**NCU07021 Peptide chain release factor 3, Neurospora crassa**

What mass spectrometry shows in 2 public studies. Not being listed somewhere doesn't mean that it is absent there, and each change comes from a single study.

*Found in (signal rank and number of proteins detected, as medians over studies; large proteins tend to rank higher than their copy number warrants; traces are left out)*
- mycelium; #1900 of 3600 (1 study)
- cultured cells; #2100 of 3600 (1 study)
- conidia; #2400 of 3600 (1 study)